Arabidopsis thaliana Monodehydroascorbate reductase 3 (MDAR3)

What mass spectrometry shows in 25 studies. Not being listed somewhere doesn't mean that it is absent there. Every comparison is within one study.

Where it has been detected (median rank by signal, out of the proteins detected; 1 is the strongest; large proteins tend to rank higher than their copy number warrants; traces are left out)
* root | #980 of 5700 (6 studies, 520 to 1700)
* leaf epidermis | #1400 of 3700 (1 study)
* seedling | #1800 of 5400 (8 studies, middle half 1400 to 2200)
* shoot | #2200 of 6100 (2 studies, 1400 to 3100)
* leaf epidermis (Arabidopsis thaliana with Fusarium graminearum) | #1900 of 3600 (1 study)
* whole plant | #2300 of 4800 (4 studies, 800 to 3100)

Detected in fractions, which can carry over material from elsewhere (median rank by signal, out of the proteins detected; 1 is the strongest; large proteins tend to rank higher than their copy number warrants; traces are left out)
* hypocotyl, cytosol | #280 of 2900 (1 study)

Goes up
* jasmonic acid vs control medium — chromatin-enriched fraction of 5-day-old etiolated Arabidopsis thaliana al6 mutant seedling shoots — quantified only in al6 JA (n=3)
* ciaf1-1 mutant vs wild type Col-0 — leaves of mature rosette of Arabidopsis thaliana — 1.5-fold (n=2)
* pNHP1 line vs wild type — leaves of 28-day-old Arabidopsis thaliana plants — 24-fold (n=3)
* pNHP2 line vs wild type — leaves of 28-day-old Arabidopsis thaliana plants — 25-fold (n=3)
* gnat7 knockout vs wild type — rosette leaves of 7-week-old Arabidopsis thaliana Col-0 plants grown in short days — 2.4-fold (n=4)
* 150 mM NaCl for 2 days vs untreated, in Col-0 — seedlings of Arabidopsis thaliana Col-0 — 7-fold (n=3)
* nitrogen starvation vs control with nitrogen — Arabidopsis thaliana Col-0 plants — 2.4-fold (n=4)
* nitrogen starvation vs control with nitrogen, in atg5 knockout — Arabidopsis thaliana plants — 2.3-fold (n=4)
* nitrogen starvation vs control with nitrogen, in atg7 knockout — Arabidopsis thaliana plants — 2.1-fold (n=4)
* nitrogen starvation vs control with nitrogen, in atg8 nine-gene mutant — Arabidopsis thaliana plants — 1.7-fold (n=4)

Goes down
* lon1-1 mutant vs wild type Col-0 — 8-day-old dark-grown seedlings of Arabidopsis thaliana — 1.5-fold (n=3)